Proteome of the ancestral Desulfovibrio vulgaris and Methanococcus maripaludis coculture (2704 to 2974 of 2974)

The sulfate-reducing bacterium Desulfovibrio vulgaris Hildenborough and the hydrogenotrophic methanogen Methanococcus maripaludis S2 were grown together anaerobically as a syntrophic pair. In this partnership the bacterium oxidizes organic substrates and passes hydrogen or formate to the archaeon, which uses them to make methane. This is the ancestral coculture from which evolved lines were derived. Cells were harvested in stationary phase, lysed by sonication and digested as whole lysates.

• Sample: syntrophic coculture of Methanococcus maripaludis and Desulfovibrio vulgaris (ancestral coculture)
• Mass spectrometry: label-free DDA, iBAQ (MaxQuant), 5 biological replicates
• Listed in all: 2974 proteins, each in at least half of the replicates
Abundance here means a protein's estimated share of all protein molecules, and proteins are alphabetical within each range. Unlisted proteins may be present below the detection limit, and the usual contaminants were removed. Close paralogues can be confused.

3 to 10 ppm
gene	accession	protein	organism
chrB	Q72WJ5	ChrB protein	Nitratidesulfovibrio vulgaris
DVUA0082	Q72WK7	Site-specific recombinase, phage integrase family	Nitratidesulfovibrio vulgaris
DVU_0300	Q72FB4	Radical SAM domain protein	Nitratidesulfovibrio vulgaris
DVU_0540	Q72EN7	Histidine kinase	Nitratidesulfovibrio vulgaris
DVU_0666	Q72EB2	HD domain protein	Nitratidesulfovibrio vulgaris
DVU_1510	Q72BX4	Uncharacterized protein	Nitratidesulfovibrio vulgaris
DVU_2147	Q72A50	L-serine ammonia-lyase	Nitratidesulfovibrio vulgaris
DVU_2437	Q729B4	ABC transporter, permease protein	Nitratidesulfovibrio vulgaris
DVU_2578	Q728M5	Response regulator	Nitratidesulfovibrio vulgaris
DVU_2607	Q728J6	Uncharacterized protein	Nitratidesulfovibrio vulgaris
DVU_2663	Q728E0	ATPase P	Nitratidesulfovibrio vulgaris
DVU_3052	Q726Q4	ABC transporter, ATP-binding protein	Nitratidesulfovibrio vulgaris
fdhB2	F1SVF6	F420-dependent formate dehydrogenase 2 subunit beta	Methanococcus maripaludis
hflX	Q725J4	GTPase HflX	Nitratidesulfovibrio vulgaris
MMP0005	Q6M1B1	DUF2254 domain-containing protein	Methanococcus maripaludis
MMP0016	Q6M1A1	60S ribosome subunit biogenesis protein NIP7	Methanococcus maripaludis
MMP0030	Q6M187	DNA replication protein MCM family putative	Methanococcus maripaludis
MMP0149	Q6M0W9	THUMP domain-containing protein	Methanococcus maripaludis
MMP0287	Q6M0I3	CBS domain-containing protein	Methanococcus maripaludis
MMP0296	Q6M0H4	Conserved hypothetical archaeal protein	Methanococcus maripaludis
MMP1072	Q6LYB9	Aminotransferase	Methanococcus maripaludis
MMP1076	Q6LYB5	Bifunctional protein GlmU	Methanococcus maripaludis
MMP1126	Q6LY65	Putative proliferating-cell nucleolar antigen	Methanococcus maripaludis
MMP1281	Q6LXR8	GCN5-related N-acetyltransferase	Methanococcus maripaludis
MMP1471	Q6LX81	Uncharacterized protein MMP1471	Methanococcus maripaludis
MMP1645	Q6LWR2	Isopentenyl phosphate kinase	Methanococcus maripaludis
mobA	Q6LZQ1	Probable molybdenum cofactor guanylyltransferase	Methanococcus maripaludis
nadC	Q6LYV8	Nicotinate-nucleotide pyrophosphorylase [carboxylating]	Methanococcus maripaludis
rnp4	P62378	Ribonuclease P protein component 4	Methanococcus maripaludis

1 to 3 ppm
gene	protein id	description	organism
aIF-2B	Q6LWT8	Putative methylthioribose-1-phosphate isomerase	Methanococcus maripaludis
bioD	Q6LWY1	ATP-dependent dethiobiotin synthetase BioD	Methanococcus maripaludis
cbiT	P61820	Probable cobalt-precorrin-6B C(15)-methyltransferase (decarboxylating)	Methanococcus maripaludis
cheA-1	Q72BP0	Histidine kinase	Nitratidesulfovibrio vulgaris
cheR-1	Q72BN9	Chemotaxis protein methyltransferase	Nitratidesulfovibrio vulgaris
cobI	Q72ED2	Precorrin-2 C20-methyltransferase	Nitratidesulfovibrio vulgaris
cobJ	Q725H9	Precorrin-3b C17-methyltransferase	Nitratidesulfovibrio vulgaris
cobQ	Q72DW3	Cobyric acid synthase	Nitratidesulfovibrio vulgaris
cofF	Q6M0U8	Coenzyme gamma-F420-2:alpha-L-glutamate ligase	Methanococcus maripaludis
cooS	Q72A99	Carbon monoxide dehydrogenase	Nitratidesulfovibrio vulgaris
dcrH	Q726F3	Methyl-accepting chemotaxis protein DcrH	Nitratidesulfovibrio vulgaris
dnaG	Q72B49	DNA primase	Nitratidesulfovibrio vulgaris
DP1	Q6M1A8	DNA polymerase II small subunit	Methanococcus maripaludis
DVUA0004	Q72WT5	DNA-binding protein HU, putative	Nitratidesulfovibrio vulgaris
DVUA0008	Q72WT1	Nitrogenase molybdenum-iron cofactor biosynthesis protein NifN, putative	Nitratidesulfovibrio vulgaris
DVUA0068	Q72WM1	Membrane protein, putative	Nitratidesulfovibrio vulgaris
DVUA0080	Q72WK9	Glycosyl transferase, group 2 family protein	Nitratidesulfovibrio vulgaris
DVUA0081	Q72WK8	Glycosyl transferase, group 1/2 family protein	Nitratidesulfovibrio vulgaris
DVUA0152	Q72WD7	Conserved domain protein	Nitratidesulfovibrio vulgaris
DVU_0011	Q72G49	TRAP transporter solute receptor DctP	Nitratidesulfovibrio vulgaris
DVU_0030	Q72G31	Transcriptional regulator, GntR family	Nitratidesulfovibrio vulgaris
DVU_0070	Q72FZ3	Ser/Thr protein phosphatase family protein	Nitratidesulfovibrio vulgaris
DVU_0077	Q72FY6	Fusaric acid resistance protein conserved region	Nitratidesulfovibrio vulgaris
DVU_0081	Q72FY2	Histidine kinase	Nitratidesulfovibrio vulgaris
DVU_0112	Q72FV1	Deoxyribodipyrimidine photolyase, putative	Nitratidesulfovibrio vulgaris
DVU_0120	Q72FU3	ABC transporter, substrate-binding protein, putative	Nitratidesulfovibrio vulgaris
DVU_0129	Q72FT4	Sensory box/HDIG domain protein	Nitratidesulfovibrio vulgaris
DVU_0249	Q72FG5	Phosphonate ABC transporter, periplasmic phosphonate-binding protein	Nitratidesulfovibrio vulgaris
DVU_0271	Q72FE3	Histidine kinase	Nitratidesulfovibrio vulgaris
DVU_0304	Q72FB0	DUF2325 domain-containing protein	Nitratidesulfovibrio vulgaris
DVU_0309	Q72FA5	Transcriptional regulator, LysR family	Nitratidesulfovibrio vulgaris
DVU_0311	Q72FA3	Flagellar assembly protein FliH, putative	Nitratidesulfovibrio vulgaris
DVU_0330	Q72F84	Response regulator	Nitratidesulfovibrio vulgaris
DVU_0358	Q72F56	Class I SAM-dependent methyltransferase	Nitratidesulfovibrio vulgaris
DVU_0366	Q72F49	5-formyltetrahydrofolate cyclo-ligase	Nitratidesulfovibrio vulgaris
DVU_0379	Q72F36	Transcriptional regulator, putative	Nitratidesulfovibrio vulgaris
DVU_0380	Q72F35	Sulfatase, putative	Nitratidesulfovibrio vulgaris
DVU_0434	Q72EY4	Ech hydrogenase, subunit EchA, putative	Nitratidesulfovibrio vulgaris
DVU_0438	Q72EY0	AcrB/AcrD/AcrF family protein	Nitratidesulfovibrio vulgaris
DVU_0451	Q72EW7	Chloride channel family protein	Nitratidesulfovibrio vulgaris
DVU_0512	Q72EQ7	Flagellar basal-body rod protein FlgF	Nitratidesulfovibrio vulgaris
DVU_0544	Q72EN3	Biotin_lipoyl_2 domain-containing protein	Nitratidesulfovibrio vulgaris
DVU_0554	Q72EM3	NAD-dependent epimerase/dehydratase family protein	Nitratidesulfovibrio vulgaris
DVU_0585	Q72EJ3	CoA_binding domain-containing protein	Nitratidesulfovibrio vulgaris
DVU_0619	Q72EF9	Sigma-54 dependent transcriptional regulator	Nitratidesulfovibrio vulgaris
DVU_0670	Q72EA8	Exopolysaccharide production protein, putative	Nitratidesulfovibrio vulgaris
DVU_0680	Q72E98	Histidine kinase	Nitratidesulfovibrio vulgaris
DVU_0737	Q72E42	Histidine kinase	Nitratidesulfovibrio vulgaris
DVU_0743	Q72E36	Histidine kinase	Nitratidesulfovibrio vulgaris
DVU_0804	Q72DX5	Sigma-54 dependent transcriptional regulator/response regulator	Nitratidesulfovibrio vulgaris
DVU_0912	Q72DL7	Conserved domain protein	Nitratidesulfovibrio vulgaris
DVU_0933	Q72DJ6	Response regulator	Nitratidesulfovibrio vulgaris
DVU_0978	Q72DF1	ABC transporter, periplasmic substrate-binding protein, putative	Nitratidesulfovibrio vulgaris
DVU_0999	Q72DD0	Thio:disulfide interchange protein, putative	Nitratidesulfovibrio vulgaris
DVU_1059	Q72D70	Aminotransferase, putative	Nitratidesulfovibrio vulgaris
DVU_1073	Q72D56	Conserved domain protein	Nitratidesulfovibrio vulgaris
DVU_1156	Q72CX7	Sigma-54 dependent transcriptional regulator, putative/response regulator	Nitratidesulfovibrio vulgaris
DVU_1169	Q72CW4	Methyl-accepting chemotaxis protein	Nitratidesulfovibrio vulgaris
DVU_1194	Q72CT9	DNA-directed DNA polymerase	Nitratidesulfovibrio vulgaris
DVU_1272	Q72CL1	General secretion pathway protein E, putative	Nitratidesulfovibrio vulgaris
DVU_1331	Q72CF2	Transcriptional regulator, LysR family	Nitratidesulfovibrio vulgaris
DVU_1446	Q72C38	Heptosyltransferase family protein	Nitratidesulfovibrio vulgaris
DVU_1447	Q72C37	CgeB family protein	Nitratidesulfovibrio vulgaris
DVU_1538	Q72BU6	Lipoprotein	Nitratidesulfovibrio vulgaris
DVU_1563	Q72BS1	Histidine kinase	Nitratidesulfovibrio vulgaris
DVU_1566	Q72BR8	Phosphoadenosine phosphosulfate reductase, putative	Nitratidesulfovibrio vulgaris
DVU_1686	Q72BF0	Replication-associated recombination protein A	Nitratidesulfovibrio vulgaris
DVU_1703	Q72BD3	Type I restriction enzyme R Protein	Nitratidesulfovibrio vulgaris
DVU_1708	Q72BC8	Uncharacterized protein	Nitratidesulfovibrio vulgaris
DVU_1718	Q72BB8	Uncharacterized protein	Nitratidesulfovibrio vulgaris
DVU_1765	Q72B71	ThiH protein, putative	Nitratidesulfovibrio vulgaris
DVU_1852	Q72AY8	LprI domain-containing protein	Nitratidesulfovibrio vulgaris
DVU_1934	Q72AQ8	Phosphonate ABC transporter, permease protein	Nitratidesulfovibrio vulgaris
DVU_1935	Q72AQ7	Phosphonate ABC transporter, permease protein	Nitratidesulfovibrio vulgaris
DVU_1983	Q72AK9	APH domain-containing protein	Nitratidesulfovibrio vulgaris
DVU_2020	Q72AH5	PglZ domain-containing protein	Nitratidesulfovibrio vulgaris
DVU_2022	Q72AH3	Site-specific DNA-methyltransferase (adenine-specific)	Nitratidesulfovibrio vulgaris
DVU_2101	Q72A96	Translocation and assembly module TamB C-terminal domain-containing protein	Nitratidesulfovibrio vulgaris
DVU_2102	Q72A95	Outer membrane protein, OMP85 family	Nitratidesulfovibrio vulgaris
DVU_2129	Q72A68	Histidine kinase	Nitratidesulfovibrio vulgaris
DVU_2133	Q72A64	UPF0324 membrane protein DVU_2133	Nitratidesulfovibrio vulgaris
DVU_2149	Q72A48	NFACT-R_1 domain-containing protein	Nitratidesulfovibrio vulgaris
DVU_2197	Q72A00	Site-specific recombinase, phage integrase family	Nitratidesulfovibrio vulgaris
DVU_2211	Q729Y6	Tetratricopeptide TPR_2 repeat protein	Nitratidesulfovibrio vulgaris
DVU_2234	Q729W3	HI0933 family protein	Nitratidesulfovibrio vulgaris
DVU_2337	Q729L3	Peptidase, M23/M37 family	Nitratidesulfovibrio vulgaris
DVU_2359	Q729J1	Sigma-54 dependent transcriptional regulator	Nitratidesulfovibrio vulgaris
DVU_2397	Q729F4	Uncharacterized protein	Nitratidesulfovibrio vulgaris
DVU_2413	Q729D8	UPF0313 protein DVU_2413	Nitratidesulfovibrio vulgaris
DVU_2415	Q729D6	DAC domain-containing protein	Nitratidesulfovibrio vulgaris
DVU_2423	Q729C8	Transcriptional regulator, putative	Nitratidesulfovibrio vulgaris
DVU_2447	Q729A5	Peptidase C39-like domain-containing protein	Nitratidesulfovibrio vulgaris
DVU_2540	Q728R3	2-hydroxyglutaryl-CoA dehydratase, D-component	Nitratidesulfovibrio vulgaris
DVU_2546	Q728Q7	Histidine kinase	Nitratidesulfovibrio vulgaris
DVU_2587	Q728L6	Histidine kinase	Nitratidesulfovibrio vulgaris
DVU_2616	Q728I7	Histidine kinase	Nitratidesulfovibrio vulgaris
DVU_2739	Q727W5	Phosphoenolpyruvate synthase	Nitratidesulfovibrio vulgaris
DVU_2772	Q727T2	Nickel insertion protein	Nitratidesulfovibrio vulgaris
DVU_2815	Q727P0	Outer membrane efflux protein	Nitratidesulfovibrio vulgaris
DVU_2819	Q727N6	Transcriptional regulator, TetR family	Nitratidesulfovibrio vulgaris
DVU_2827	Q727M8	Sigma-54 dependent transcriptional regulator	Nitratidesulfovibrio vulgaris
DVU_2944	Q727B1	ErfK/YbiS/YcfS/YnhG family protein	Nitratidesulfovibrio vulgaris
DVU_2962	Q726Z4	Histidine kinase	Nitratidesulfovibrio vulgaris
DVU_2971	Q726Y5	Glycosyl transferase, family 8	Nitratidesulfovibrio vulgaris
DVU_2992	Q726W4	Glycosyl transferase, group 2 family protein	Nitratidesulfovibrio vulgaris
DVU_2996	Q726W0	NAD-dependent epimerase/dehydratase family protein	Nitratidesulfovibrio vulgaris
DVU_2998	Q726V8	Uncharacterized protein	Nitratidesulfovibrio vulgaris
DVU_3001	Q726V5	Conserved domain protein	Nitratidesulfovibrio vulgaris
DVU_3008	Q726U8	NeuB family protein	Nitratidesulfovibrio vulgaris
DVU_3009	Q726U7	Radical SAM domain protein	Nitratidesulfovibrio vulgaris
DVU_3013	Q726U3	Glycosyl transferase, group 2 family protein	Nitratidesulfovibrio vulgaris
DVU_3015	Q726U1	Conserved domain protein	Nitratidesulfovibrio vulgaris
DVU_3057	Q726P9	Heme chaperone HemW	Nitratidesulfovibrio vulgaris
DVU_3058	Q726P8	Histidine kinase	Nitratidesulfovibrio vulgaris
DVU_3091	Q726L5	FAD_binding_2 domain-containing protein	Nitratidesulfovibrio vulgaris
DVU_3107	Q726K0	Cytochrome c family protein	Nitratidesulfovibrio vulgaris
DVU_3110	Q726J7	L-aspartate oxidase, putative	Nitratidesulfovibrio vulgaris
DVU_3111	Q726J6	Transcriptional regulator, Crp/Fnr family	Nitratidesulfovibrio vulgaris
DVU_3144	Q726G4	Cytochrome c family protein	Nitratidesulfovibrio vulgaris
DVU_3231	Q726C2	Flagella-associated GTP-binding protein	Nitratidesulfovibrio vulgaris
DVU_3292	Q725Y2	Pyridine nucleotide-disulfide oxidoreductase	Nitratidesulfovibrio vulgaris
DVU_3332	Q725U3	Heavy metal translocating P-type ATPase	Nitratidesulfovibrio vulgaris
ehbK	Q6LWT2	Polyferredoxin	Methanococcus maripaludis
feoB	Q6LZJ7	Ferrous iron transporter (GTP-binding)	Methanococcus maripaludis
flaJ	Q6LWN3	Flagella accessory protein J	Methanococcus maripaludis
fmdA	Q6LZW4	Formylmethanofuran dehydrogenase, subunit A	Methanococcus maripaludis
fmdB	Q6LZW2	Molybdenum containing formylmethanofuran dehydrogenase, subunit B	Methanococcus maripaludis
fni	Q6M174	Isopentenyl-diphosphate delta-isomerase	Methanococcus maripaludis
folC	Q727H3	Folylpolyglutamate synthase	Nitratidesulfovibrio vulgaris
gpsA	P61739	Glycerol-3-phosphate dehydrogenase [NAD(P)+]	Nitratidesulfovibrio vulgaris
hjc	Q6M0D5	Holliday junction resolvase Hjc	Methanococcus maripaludis
hydC	Q72B67	[Fe] hydrogenase gamma	Nitratidesulfovibrio vulgaris
kdpB	Q725T7	Potassium-transporting ATPase ATP-binding subunit	Nitratidesulfovibrio vulgaris
lig	Q6LYM1	DNA ligase	Methanococcus maripaludis
livG	Q727W3	High-affinity branched chain amino acid ABC transporter, ATP-binding protein	Nitratidesulfovibrio vulgaris
lpxC	Q727D8	UDP-3-O-acyl-N-acetylglucosamine deacetylase	Nitratidesulfovibrio vulgaris
miaA	Q72BV1	tRNA dimethylallyltransferase	Nitratidesulfovibrio vulgaris
MMP0004	Q6M1B2	Non-specific serine/threonine protein kinase	Methanococcus maripaludis
MMP0007	Q6M1A9	Geranylgeranylglyceryl phosphate synthase	Methanococcus maripaludis
MMP0024	Q6M193	Putative AAA superfamily ATPase, similar to FtsH	Methanococcus maripaludis
MMP0038	Q6M179	T2SSF domain-containing protein	Methanococcus maripaludis
MMP0072	Q6M145	Conserved archaeal protein	Methanococcus maripaludis
MMP0142	Q6M0X6	Thiamine pyrophosphate dependent enzyme related to acetolactate synthase	Methanococcus maripaludis
MMP0168	Q6M0V0	Transcriptional regulator PadR-like family	Methanococcus maripaludis
MMP0174	Q6M0U4	HD phosphohydrolase family member	Methanococcus maripaludis
MMP0216	Q6M0Q3	Cation transport ATPase	Methanococcus maripaludis
MMP0230	Q6M0P0	HD domain-containing protein	Methanococcus maripaludis
MMP0269	Q6M0K1	Nickel insertion protein	Methanococcus maripaludis
MMP0338	Q6M0D3	UPF0284 protein MMP0338	Methanococcus maripaludis
MMP0346	Q6M0C5	2-hydroxyglutaryl-CoA dehydratase (Component D) related protein	Methanococcus maripaludis
MMP0356	Q6M0B5	Glycosyl transferase, group 1	Methanococcus maripaludis
MMP0358	Q6M0B3	Conserved hypothetical archaeal protein	Methanococcus maripaludis
MMP0412	Q6M059	tRNA-t(6)A37 methylthiotransferase	Methanococcus maripaludis
MMP0460	Q6M013	HTH arsR-type domain-containing protein	Methanococcus maripaludis
MMP0481	Q6LZZ2	Abortive phage infection protein C-terminal domain-containing protein	Methanococcus maripaludis
MMP0487	Q6LZY6	Methyl-accepting chemotaxis protein	Methanococcus maripaludis
MMP0532	Q6LZU1	Uncharacterized protein	Methanococcus maripaludis
MMP0566	Q6LZQ8	Acyl-CoA synthetases (AMP-forming)/AMP-acid ligases II related protein	Methanococcus maripaludis
MMP0590	Q6LZN4	Glycosyl transferase, family 2	Methanococcus maripaludis
MMP0632	Q6LZJ5	ATP/GTP-binding site motif A (P-loop)	Methanococcus maripaludis
MMP0635	Q6LZJ2	ABC transporter:ATPase subunit	Methanococcus maripaludis
MMP0659	Q6LZG9	Peptidase U32	Methanococcus maripaludis
MMP0665	P60818	UPF0305 protein MMP0665	Methanococcus maripaludis
MMP0672	Q6LZF7	2-dehydropantoate 2-reductase	Methanococcus maripaludis
MMP0792	Q6LZ37	Membrane protein	Methanococcus maripaludis
MMP0799	Q6LZ30	Transcriptional regulator, TetR Family Member	Methanococcus maripaludis
MMP0873	Q6LYW2	TPR repeat	Methanococcus maripaludis
MMP0982	Q6LYK9	CbiA domain-containing protein	Methanococcus maripaludis
MMP1022	Q6LYG9	SSD domain-containing protein	Methanococcus maripaludis
MMP1024	Q6LYG7	MCM family related protein	Methanococcus maripaludis
MMP1109	Q6LY82	DUF373 family protein	Methanococcus maripaludis
MMP1121	Q6LY70	Metal-dependent phophohydrolase related protein	Methanococcus maripaludis
MMP1123	Q6LY68	Radical SAM core domain-containing protein	Methanococcus maripaludis
MMP1165	Q6LY28	Haloacid dehalogenase/epoxide hydrolase:ATPase, E1-E2 type:Heavy metal transport/detoxification protein	Methanococcus maripaludis
MMP1179	Q6LY14	SAM (And some other nucleotide) binding motif:Generic methyltransferase	Methanococcus maripaludis
MMP1192	Q6LY01	Radical SAM core domain-containing protein	Methanococcus maripaludis
MMP1199	Q6LXZ4	Phosphate transport system regulatory protein-related	Methanococcus maripaludis
MMP1224	Q6LXX2	ABC-type amino acid transport/signal transduction systems periplasmic component-related	Methanococcus maripaludis
MMP1243	Q6LXV3	Conserved hypothetical archaeal protein	Methanococcus maripaludis
MMP1274	Q6LXS4	Acetyl-CoA synthetase, AMP-forming-related	Methanococcus maripaludis
MMP1292	Q6LXQ7	Glucan 1,4-alpha-glucosidase	Methanococcus maripaludis
MMP1350	Q6LXK0	Radical SAM core domain-containing protein	Methanococcus maripaludis
MMP1353	Q6LXJ7	ATP_bind_3 domain-containing protein	Methanococcus maripaludis
MMP1387	P61652	MEMO1 family protein MMP1387	Methanococcus maripaludis
MMP1539	Q6LX14	DUF3343 domain-containing protein	Methanococcus maripaludis
MMP1554	Q6LX00	Conserved hypothetical archaeal protein	Methanococcus maripaludis
MMP1580	Q6LWX4	Dihydropteroate synthase, DHPS:Dihydropteroate synthase-related protein synthase-related protein	Methanococcus maripaludis
MMP1605	Q6LWU9	Pyruvate kinase	Methanococcus maripaludis
MMP1665	Q6LWP4	Adaptin_N domain-containing protein	Methanococcus maripaludis
nth1	Q6LZT6	Endonuclease III homologue	Methanococcus maripaludis
pfkC	Q6LXQ3	ADP-specific phosphofructokinase	Methanococcus maripaludis
pgi	Q6LXQ4	Probable glucose-6-phosphate isomerase	Methanococcus maripaludis
polC	Q6M191	DNA polymerase II large subunit	Methanococcus maripaludis
pstK	Q6LX62	L-seryl-tRNA(Sec) kinase	Methanococcus maripaludis
rad50	P62134	DNA double-strand break repair Rad50 ATPase	Methanococcus maripaludis
rfcL	Q6M0E9	Replication factor C large subunit	Methanococcus maripaludis
ribL	Q6LYP5	FAD synthase	Methanococcus maripaludis
rsmA	Q6LYK4	Probable ribosomal RNA small subunit methyltransferase A	Methanococcus maripaludis
sfsA	P61663	Sugar fermentation stimulation protein homolog	Nitratidesulfovibrio vulgaris
smc1	Q6LXF4	Chromosome partition protein Smc	Methanococcus maripaludis
spcS	Q6LZM9	O-phosphoseryl-tRNA(Sec) selenium transferase	Methanococcus maripaludis
sucCD	Q72A60	Succinate--CoA ligase	Nitratidesulfovibrio vulgaris
thiI	Q6LXJ6	Probable tRNA sulfurtransferase	Methanococcus maripaludis
truA	Q72DL8	tRNA pseudouridine synthase A	Nitratidesulfovibrio vulgaris
uvrC	Q72DX8	UvrABC system protein C	Nitratidesulfovibrio vulgaris
xerC	Q72AD1	Tyrosine recombinase XerC	Nitratidesulfovibrio vulgaris
xseA	Q72CD7	Exodeoxyribonuclease 7 large subunit	Nitratidesulfovibrio vulgaris

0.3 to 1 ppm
gene name	accession	name	organism
cysS	Q6LYD1	Cysteine--tRNA ligase	Methanococcus maripaludis
DVUA0047	Q72WP2	ATPgrasp_ST domain-containing protein	Nitratidesulfovibrio vulgaris
DVUA0057	Q72WN2	Sigma-54 dependent transcriptional regulator/response regulator	Nitratidesulfovibrio vulgaris
DVUA0085	Q72WK4	AAA domain-containing protein	Nitratidesulfovibrio vulgaris
DVU_0005	Q72G55	Lipoprotein, putative	Nitratidesulfovibrio vulgaris
DVU_0025	Q72G36	Histidine kinase	Nitratidesulfovibrio vulgaris
DVU_0092	Q72FX1	Histidine kinase	Nitratidesulfovibrio vulgaris
DVU_0374	Q72F41	Pyruvate ferredoxin/flavodoxin oxidoreductase family protein	Nitratidesulfovibrio vulgaris
DVU_0422	Q72EZ6	Sensory box/GGDEF domain/EAL domain protein	Nitratidesulfovibrio vulgaris
DVU_0452	Q72EW6	MTS domain-containing protein	Nitratidesulfovibrio vulgaris
DVU_0765	Q72E14	Hydroxypyruvate reductase, putative	Nitratidesulfovibrio vulgaris
DVU_1261	Q72CM2	Conserved domain protein	Nitratidesulfovibrio vulgaris
DVU_1527	Q72BV7	Site-specific recombinase, phage integrase family	Nitratidesulfovibrio vulgaris
DVU_1757	Q72B79	Site-specific recombinase, phage integrase family	Nitratidesulfovibrio vulgaris
DVU_2106	Q72A91	Sigma-54 dependent transcriptional regulator	Nitratidesulfovibrio vulgaris
DVU_2806	Q727P9	MotA/TolQ/ExbB proton channel family protein	Nitratidesulfovibrio vulgaris
DVU_2816	Q727N9	Efflux pump membrane transporter	Nitratidesulfovibrio vulgaris
DVU_3004	Q726V2	Radical SAM domain protein	Nitratidesulfovibrio vulgaris
DVU_3011	Q726U5	WbqC-like family protein	Nitratidesulfovibrio vulgaris
DVU_3014	Q726U2	Asparagine synthetase, glutamine-hydrolyzing	Nitratidesulfovibrio vulgaris
DVU_3064	Q726P2	Sensory box/GGDEF domain/EAL domain protein	Nitratidesulfovibrio vulgaris
DVU_3269	Q726A4	Histidine kinase	Nitratidesulfovibrio vulgaris
DVU_3287	Q725Y7	Glycosyl transferase, group 2 family protein	Nitratidesulfovibrio vulgaris
DVU_3313	Q725W2	Transcriptional regulator, LysR family	Nitratidesulfovibrio vulgaris
DVU_3335	Q725U0	Histidine kinase	Nitratidesulfovibrio vulgaris
iorA1	Q6M0F5	Indolepyruvate oxidoreductase subunit IorA	Methanococcus maripaludis
MMP0028	Q6M189	Cobyric acid synthase related protein	Methanococcus maripaludis
MMP0378	Q6M093	Atrazine chlorohydrolase related protein	Methanococcus maripaludis
MMP0547	Q6LZS6	RecJ related protein	Methanococcus maripaludis
MMP0753	Q6LZ76	Uncharacterized protein	Methanococcus maripaludis
MMP1284	Q6LXR5	DEAD/DEAH box helicase:Helicase, C-terminal	Methanococcus maripaludis
mutM	Q726D5	Formamidopyrimidine-DNA glycosylase	Nitratidesulfovibrio vulgaris
rnz	Q6LYT2	Ribonuclease Z	Methanococcus maripaludis
trmD	Q72DU3	tRNA (guanine-N(1)-)-methyltransferase	Nitratidesulfovibrio vulgaris

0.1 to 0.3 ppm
gene	accession	protein name
DVU_1415	Q72C69	AsmA family protein